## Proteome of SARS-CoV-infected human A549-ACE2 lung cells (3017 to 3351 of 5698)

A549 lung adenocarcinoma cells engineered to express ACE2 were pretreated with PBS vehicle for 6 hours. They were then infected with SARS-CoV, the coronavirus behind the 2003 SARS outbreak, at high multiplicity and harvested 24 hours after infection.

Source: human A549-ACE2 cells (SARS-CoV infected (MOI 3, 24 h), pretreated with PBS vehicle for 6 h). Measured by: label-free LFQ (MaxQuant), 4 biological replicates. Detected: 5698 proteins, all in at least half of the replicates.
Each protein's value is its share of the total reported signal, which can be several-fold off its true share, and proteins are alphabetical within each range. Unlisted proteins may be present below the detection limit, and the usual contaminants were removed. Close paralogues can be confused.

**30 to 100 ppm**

| symbol | description |
| --- | --- |
| AAAS | Aladin |
| ABCC11 | ATP-binding cassette sub-family C member 11 |
| ABCC3 | ATP-binding cassette sub-family C member 3 |
| ABCG2 | Broad substrate specificity ATP-binding cassette transporter ABCG2 |
| ADNP | Activity-dependent neuroprotector homeobox protein |
| ADPRS | ADP-ribosylhydrolase ARH3 |
| AGPAT5 | 1-acyl-sn-glycerol-3-phosphate acyltransferase epsilon |
| AGRN | Agrin |
| AKAP13 | A-kinase anchor protein 13 |
| ALG13 | UDP-N-acetylglucosamine transferase subunit ALG13 |
| ALG2 | Alpha-1,3/1,6-mannosyltransferase ALG2 |
| ALKBH5 | RNA demethylase ALKBH5 |
| AP3S1 | AP-3 complex subunit sigma-1 |
| APPL1 | DCC-interacting protein 13-alpha |
| AQR | RNA helicase aquarius |
| ARFGEF1 | Brefeldin A-inhibited guanine nucleotide-exchange protein 1 |
| ARHGAP12 | Rho GTPase-activating protein 12 |
| ARHGEF10 | Rho guanine nucleotide exchange factor 10 |
| ARID1A | AT-rich interactive domain-containing protein 1A |
| ARMC6 | Armadillo repeat-containing protein 6 |
| ASPSCR1 | Tether containing UBX domain for GLUT4 |
| ATG16L1 | Autophagy-related protein 16-1 |
| ATP6AP1 | V-type proton ATPase subunit S1 |
| ATXN10 | Ataxin-10 |
| BAD | Bcl2-associated agonist of cell death |
| BCAR1 | Breast cancer anti-estrogen resistance protein 1 |
| BCKDHA | 2-oxoisovalerate dehydrogenase subunit alpha, mitochondrial |
| BCS1L | Mitochondrial chaperone BCS1 |
| BICC1 | Protein bicaudal C homolog 1 |
| BNIP3L | BCL2/adenovirus E1B 19 kDa protein-interacting protein 3-like |
| C6orf120 | UPF0669 protein C6orf120 |
| CADM1 | Cell adhesion molecule 1 |
| CAPG | Macrophage-capping protein |
| CARMIL1 | F-actin-uncapping protein LRRC16A |
| CASP3 | Caspase-3 |
| CASP6 | Caspase-6 |
| CASP7 | Caspase-7 |
| CBX8 | Chromobox protein homolog 8 |
| CCDC25 | Coiled-coil domain-containing protein 25 |
| CCDC93 | Coiled-coil domain-containing protein 93 |
| CCNB1 | G2/mitotic-specific cyclin-B1 |
| CDA | Cytidine deaminase |
| CDC26 | Anaphase-promoting complex subunit CDC26 |
| CDK2 | Cyclin-dependent kinase 2 |
| CDK5RAP2 | CDK5 regulatory subunit-associated protein 2 |
| CDKN2AIP | CDKN2A-interacting protein |
| CENPV | Centromere protein V |
| CERT1 | Ceramide transfer protein |
| CGGBP1 | CGG triplet repeat-binding protein 1 |
| CHMP3 | Charged multivesicular body protein 3 |
| CISD1 | CDGSH iron-sulfur domain-containing protein 1 |
| CMIP | C-Maf-inducing protein |
| COIL | Coilin |
| COMMD10 | COMM domain-containing protein 10 |
| COX15 | Heme A synthase COX15 |
| CRLF3 | Cytokine receptor-like factor 3 |
| CSNK1D | Casein kinase I isoform delta |
| CSTF2T | Cleavage stimulation factor subunit 2 tau variant |
| CTPS2 | CTP synthase 2 |
| CUL4A | Cullin-4A |
| CUL5 | Cullin-5 |
| CUSTOS | Protein CUSTOS |
| CWC27 | Spliceosome-associated protein CWC27 homolog |
| CYP2S1 | Cytochrome P450 2S1 |
| DCTN6 | Dynactin subunit 6 |
| DDX27 | Probable ATP-dependent RNA helicase DDX27 |
| DENND4C | DENN domain-containing protein 4C |
| DIP2B | Disco-interacting protein 2 homolog B |
| DLGAP4 | Disks large-associated protein 4 |
| DNAJC13 | DnaJ homolog subfamily C member 13 |
| DNAJC5 | DnaJ homolog subfamily C member 5 |
| DPAGT1 | UDP-N-acetylglucosamine--dolichyl-phosphate N-acetylglucosaminephosphotransferase |
| DPH5 | Diphthine methyl ester synthase |
| DRG2 | Developmentally-regulated GTP-binding protein 2 |
| ECD | Protein ecdysoneless homolog |
| EEA1 | Early endosome antigen 1 |
| EHD4 | EH domain-containing protein 4 |
| EIF2B4 | Translation initiation factor eIF2B subunit delta |
| EIF2B5 | Translation initiation factor eIF2B subunit epsilon |
| ELF3 | ETS-related transcription factor Elf-3 |
| ELMO1 | Engulfment and cell motility protein 1 |
| EPS8 | Epidermal growth factor receptor kinase substrate 8 |
| ERGIC2 | Endoplasmic reticulum-Golgi intermediate compartment protein 2 |
| EXOC7 | Exocyst complex component 7 |
| EXOSC1 | Exosome complex component CSL4 |
| FAH | Fumarylacetoacetase |
| FAM83H | Protein FAM83H |
| FANCI | Fanconi anemia group I protein |
| FAR1 | Fatty acyl-CoA reductase 1 |
| FBLIM1 | Filamin-binding LIM protein 1 |
| FDX1 | Adrenodoxin, mitochondrial |
| FGFR1 | Fibroblast growth factor receptor 1 |
| FKBP15 | FK506-binding protein 15 |
| FKBP5 | Peptidyl-prolyl cis-trans isomerase FKBP5 |
| FKBP8 | Peptidyl-prolyl cis-trans isomerase FKBP8 |
| FNTA | Protein farnesyltransferase/geranylgeranyltransferase type-1 subunit alpha |
| FTO | Alpha-ketoglutarate-dependent dioxygenase FTO |
| FUNDC2 | FUN14 domain-containing protein 2 |
| GAK | Cyclin-G-associated kinase |
| GALNT1 | Polypeptide N-acetylgalactosaminyltransferase 1 |
| GCA | Grancalcin |
| GHITM | Growth hormone-inducible transmembrane protein |
| GINS3 | DNA replication complex GINS protein PSF3 |
| GNS | N-acetylglucosamine-6-sulfatase |
| GOLIM4 | Golgi integral membrane protein 4 |
| GOPC | Golgi-associated PDZ and coiled-coil motif-containing protein |
| GPN1 | GPN-loop GTPase 1 |
| GRIPAP1 | GRIP1-associated protein 1 |
| GTPBP10 | GTP-binding protein 10 |
| GUK1 | Guanylate kinase |
| HAUS8 | HAUS augmin-like complex subunit 8 |
| HAX1 | HCLS1-associated protein X-1 |
| HPF1 | Histone PARylation factor 1 |
| IER3IP1 | Immediate early response 3-interacting protein 1 |
| IFT27 | Intraflagellar transport protein 27 homolog |
| IMPA2 | Inositol monophosphatase 2 |
| INTS5 | Integrator complex subunit 5 |
| IQGAP3 | Ras GTPase-activating-like protein IQGAP3 |
| IRF2BP1 | Interferon regulatory factor 2-binding protein 1 |
| ISOC2 | Isochorismatase domain-containing protein 2 |
| ISY1 | Pre-mRNA-splicing factor ISY1 homolog |
| ITPRIP | Inositol 1,4,5-trisphosphate receptor-interacting protein |
| JAG1 | Protein jagged-1 |
| KATNA1 | Katanin p60 ATPase-containing subunit A1 |
| KCMF1 | E3 ubiquitin-protein ligase KCMF1 |
| KIF11 | Kinesin-like protein KIF11 |
| KIF2A | Kinesin-like protein KIF2A |
| KIF4A | Chromosome-associated kinesin KIF4A |
| KRAS | GTPase KRas |
| L2HGDH | L-2-hydroxyglutarate dehydrogenase, mitochondrial |
| LANCL2 | LanC-like protein 2 |
| LIG3 | DNA ligase 3 |
| LMAN2L | VIP36-like protein |
| LNPEP | Leucyl-cystinyl aminopeptidase |
| LRWD1 | Leucine-rich repeat and WD repeat-containing protein 1 |
| LSM14B | Protein LSM14 homolog B |
| LSM6 | U6 snRNA-associated Sm-like protein LSm6 |
| LSS | Lanosterol synthase |
| LYRM7 | Complex III assembly factor LYRM7 |
| MAZ | Myc-associated zinc finger protein |
| MDN1 | Midasin |
| MIA2 | Melanoma inhibitory activity protein 2 |
| MICU1 | Calcium uptake protein 1, mitochondrial |
| MIEN1 | Migration and invasion enhancer 1 |
| MLF2 | Myeloid leukemia factor 2 |
| MLKL | Mixed lineage kinase domain-like protein |
| MOB4 | MOB-like protein phocein |
| MORF4L1 | Mortality factor 4-like protein 1 |
| MRI1 | Methylthioribose-1-phosphate isomerase |
| MRPL1 | Large ribosomal subunit protein uL1m |
| MRPL10 | Large ribosomal subunit protein uL10m |
| MRPL11 | Large ribosomal subunit protein uL11m |
| MRPL17 | Large ribosomal subunit protein bL17m |
| MRPL20 | Large ribosomal subunit protein bL20m |
| MRPL28 | Large ribosomal subunit protein bL28m |
| MRPL40 | Large ribosomal subunit protein mL40 |
| MRPL43 | Large ribosomal subunit protein mL43 |
| MRPL9 | Large ribosomal subunit protein bL9m |
| MRPS27 | Small ribosomal subunit protein mS27 |
| MRPS33 | Small ribosomal subunit protein mS33 |
| MRPS5 | Small ribosomal subunit protein uS5m |
| MVK | Mevalonate kinase |
| MYO6 | Unconventional myosin-VI |
| NAA25 | N-alpha-acetyltransferase 25, NatB auxiliary subunit |
| NARS2 | Asparaginyl-tRNA synthetase |
| NBR1 | Next to BRCA1 gene 1 protein |
| NCOR2 | Nuclear receptor corepressor 2 |
| NDUFA11 | NADH dehydrogenase [ubiquinone] 1 alpha subcomplex subunit 11 |
| NDUFB3 | NADH dehydrogenase [ubiquinone] 1 beta subcomplex subunit 3 |
| NDUFB6 | NADH dehydrogenase [ubiquinone] 1 beta subcomplex subunit 6 |
| NDUFB9 | NADH dehydrogenase [ubiquinone] 1 beta subcomplex subunit 9 |
| NDUFC1 | NADH dehydrogenase [ubiquinone] 1 subunit C1, mitochondrial |
| NEDD4L | E3 ubiquitin-protein ligase NEDD4-like |
| NFKBIB | NF-kappa-B inhibitor beta |
| NHLRC2 | NHL repeat-containing protein 2 |
| NIF3L1 | NIF3-like protein 1 |
| NLE1 | Notchless protein homolog 1 |
| NME3 | Nucleoside diphosphate kinase 3 |
| NRSN2 | Neurensin-2 |
| NT5C3A | Cytosolic 5'-nucleotidase 3A |
| NTRK3 | NT-3 growth factor receptor |
| NUDT2 | Bis(5'-nucleosyl)-tetraphosphatase [asymmetrical] |
| NUP188 | Nucleoporin NUP188 |
| OGFR | Opioid growth factor receptor |
| OPA3 | Optic atrophy 3 protein |
| OSBPL8 | Oxysterol-binding protein-related protein 8 |
| OTUD6B | Deubiquitinase OTUD6B |
| PALS2 | Protein PALS2 |
| PAPOLA | Poly(A) polymerase alpha |
| PARD3 | Partitioning defective 3 homolog |
| PCLAF | PCNA-associated factor |
| PDHX | Pyruvate dehydrogenase protein X component, mitochondrial |
| PDZD8 | PDZ domain-containing protein 8 |
| PFDN4 | Prefoldin subunit 4 |
| PGM2 | Phosphopentomutase |
| PIGK | GPI-anchor transamidase |
| PIGT | GPI-anchor transamidase component PIGT |
| PIK3C2A | Phosphatidylinositol 4-phosphate 3-kinase C2 domain-containing subunit alpha |
| PKD1 | Polycystin-1 |
| PLCB3 | 1-phosphatidylinositol 4,5-bisphosphate phosphodiesterase beta-3 |
| PLPP2 | Phospholipid phosphatase 2 |
| PMEPA1 | Protein TMEPAI |
| PMPCB | Mitochondrial-processing peptidase subunit beta |
| POF1B | Protein POF1B |
| POLA2 | DNA polymerase alpha subunit B |
| POLE4 | DNA polymerase epsilon subunit 4 |
| POLR1B | DNA-directed RNA polymerase I subunit RPA2 |
| POLR2D | DNA-directed RNA polymerase II subunit RPB4 |
| POLR2M | DNA-directed RNA polymerase II subunit GRINL1A, isoforms 4/5 |
| POLRMT | DNA-directed RNA polymerase, mitochondrial |
| PPHLN1 | Periphilin-1 |
| PPIE | Peptidyl-prolyl cis-trans isomerase E |
| PPIL3 | Peptidyl-prolyl cis-trans isomerase-like 3 |
| PPP1CC | Serine/threonine-protein phosphatase PP1-gamma catalytic subunit |
| PPP1R2/PPP1R2B | Protein phosphatase inhibitor 2 |
| PPP1R9B | Neurabin-2 |
| PPP2CB | Serine/threonine-protein phosphatase 2A catalytic subunit beta isoform |
| PPP2R5E | Serine/threonine-protein phosphatase 2A 56 kDa regulatory subunit epsilon isoform |
| PPP4R1 | Serine/threonine-protein phosphatase 4 regulatory subunit 1 |
| PPP6R2 | Serine/threonine-protein phosphatase 6 regulatory subunit 2 |
| PPWD1 | Peptidylprolyl isomerase domain and WD repeat-containing protein 1 |
| PRCC | Proline-rich protein PRCC |
| PRPF3 | U4/U6 small nuclear ribonucleoprotein Prp3 |
| PRRC2A | Protein PRRC2A |
| PRXL2A | Peroxiredoxin-like 2A |
| PSMG2 | Proteasome assembly chaperone 2 |
| PTDSS2 | Phosphatidylserine synthase 2 |
| PTPN23 | Tyrosine-protein phosphatase non-receptor type 23 |
| PTTG1IP | Pituitary tumor-transforming gene 1 protein-interacting protein |
| PUM1 | Pumilio homolog 1 |
| PUS1 | Pseudouridylate synthase 1 homolog |
| RAB11FIP5 | Rab11 family-interacting protein 5 |
| RAB3GAP2 | Rab3 GTPase-activating protein non-catalytic subunit |
| RABL6 | Rab-like protein 6 |
| RBFOX2/RBFOX1 | RNA binding protein fox-1 homolog 2 |
| RBM15 | RNA-binding protein 15 |
| REEP3 | Receptor expression-enhancing protein 3 |
| REPS1 | RalBP1-associated Eps domain-containing protein 1 |
| RHOF | Rho-related GTP-binding protein RhoF |
| RIF1 | Telomere-associated protein RIF1 |
| RNASEH2B | Ribonuclease H2 subunit B |
| RNF114 | E3 ubiquitin-protein ligase RNF114 |
| RNF20 | E3 ubiquitin-protein ligase BRE1A |
| RPF1 | Ribosome production factor 1 |
| RPIA | Ribose-5-phosphate isomerase |
| RPRD1A | Regulation of nuclear pre-mRNA domain-containing protein 1A |
| RRAS2 | Ras-related protein R-Ras2 |
| RRP1 | Ribosomal RNA processing protein 1 homolog A |
| RTCA | RNA 3'-terminal phosphate cyclase |
| SAAL1 | Protein SAAL1 |
| SCAMP4 | Secretory carrier-associated membrane protein 4 |
| SCRN2 | Secernin-2 |
| SDF2 | Stromal cell-derived factor 2 |
| SEPTIN6 | Septin-6 |
| SIN3A | Paired amphipathic helix protein Sin3a |
| SKIC2 | Superkiller complex protein 2 |
| SLC23A2 | Solute carrier family 23 member 2 |
| SLC25A12 | Electrogenic aspartate/glutamate antiporter SLC25A12, mitochondrial |
| SLC35E1 | Solute carrier family 35 member E1 |
| SLC38A1 | Sodium-coupled neutral amino acid symporter 1 |
| SLC7A7 | Y+L amino acid transporter 1 |
| SMAD4 | Mothers against decapentaplegic homolog 4 |
| SMARCA1 | SWI/SNF-related matrix-associated actin-dependent regulator of chromatin subfamily A member 1 |
| SMPD4 | Sphingomyelin phosphodiesterase 4 |
| SNAP23 | Synaptosomal-associated protein 23 |
| SNTB2 | Beta-2-syntrophin |
| SNX17 | Sorting nexin-17 |
| STK39 | STE20/SPS1-related proline-alanine-rich protein kinase |
| STX7 | Syntaxin-7 |
| SUPV3L1 | ATP-dependent RNA helicase SUPV3L1, mitochondrial |
| SURF6 | Surfeit locus protein 6 |
| SYF2 | Pre-mRNA-splicing factor SYF2 |
| SYNE2 | Nesprin-2 |
| SYNM | Synemin |
| SYNPO | Synaptopodin |
| SYVN1 | E3 ubiquitin-protein ligase synoviolin |
| TAOK1 | Serine/threonine-protein kinase TAO1 |
| TATDN1 | Deoxyribonuclease TATDN1 |
| TBK1 | Serine/threonine-protein kinase TBK1 |
| TCIRG1 | V-type proton ATPase 116 kDa subunit a 3 |
| TEX264 | Testis-expressed protein 264 |
| TFIP11 | Tuftelin-interacting protein 11 |
| THOC1 | THO complex subunit 1 |
| TIGAR | Fructose-2,6-bisphosphatase TIGAR |
| TMED1 | Transmembrane emp24 domain-containing protein 1 |
| TMEM160 | Transmembrane protein 160 |
| TMEM164 | Transmembrane protein 164 |
| TMEM165 | Putative divalent cation/proton antiporter TMEM165 |
| TMEM179B | Transmembrane protein 179B |
| TMEM245 | Transmembrane protein 245 |
| TMEM30A | Cell cycle control protein 50A |
| TMEM65 | Transmembrane protein 65 |
| TMEM70 | Transmembrane protein 70, mitochondrial |
| TMUB2 | Transmembrane and ubiquitin-like domain-containing protein 2 |
| TOM1 | Target of Myb1 membrane trafficking protein |
| TOR3A | Torsin-3A |
| TP53BP1 | TP53-binding protein 1 |
| TP53RK | EKC/KEOPS complex subunit TP53RK |
| TRA2A | Transformer-2 protein homolog alpha |
| TRIP10 | Cdc42-interacting protein 4 |
| TSEN34 | tRNA-splicing endonuclease subunit Sen34 |
| TSKU | Tsukushi |
| TTC9C | Tetratricopeptide repeat protein 9C |
| TTI1 | TELO2-interacting protein 1 homolog |
| TXNDC15 | Thioredoxin domain-containing protein 15 |
| UACA | Uveal autoantigen with coiled-coil domains and ankyrin repeats |
| UBE2L6 | Ubiquitin/ISG15-conjugating enzyme E2 L6 |
| UBE4B | Ubiquitin conjugation factor E4 B |
| UBL7 | Ubiquitin-like protein 7 |
| UBR5 | E3 ubiquitin-protein ligase UBR5 |
| UFL1 | E3 UFM1-protein ligase 1 |
| UHRF1 | E3 ubiquitin-protein ligase UHRF1 |
| URB1 | Nucleolar pre-ribosomal-associated protein 1 |
| URI1 | Unconventional prefoldin RPB5 interactor 1 |
| URM1 | Ubiquitin-related modifier 1 |
| USP3 | Ubiquitin carboxyl-terminal hydrolase 3 |
| USP8 | Ubiquitin carboxyl-terminal hydrolase 8 |
| UTP6 | U3 small nucleolar RNA-associated protein 6 homolog |
| VCAN | Versican core protein |
| VKORC1 | Vitamin K epoxide reductase complex subunit 1 |
| VMA21 | Vacuolar ATPase assembly integral membrane protein VMA21 |
| VPS33A | Vacuolar protein sorting-associated protein 33A |
| VPS33B | Vacuolar protein sorting-associated protein 33B |
| VPS53 | Vacuolar protein sorting-associated protein 53 homolog |
| WASHC3 | WASH complex subunit 3 |
| WDR33 | pre-mRNA 3' end processing protein WDR33 |
| WDR36 | WD repeat-containing protein 36 |
| WDR6 | tRNA (34-2'-O)-methyltransferase regulator WDR6 |
| XIAP | E3 ubiquitin-protein ligase XIAP |
| YIPF6 | Protein YIPF6 |
| YME1L1 | ATP-dependent zinc metalloprotease YME1L1 |
| ZFPL1 | Zinc finger protein-like 1 |
| ZNF281 | Zinc finger protein 281 |
| ZRANB2 | Zinc finger Ran-binding domain-containing protein 2 |
| ZW10 | Centromere/kinetochore protein zw10 homolog |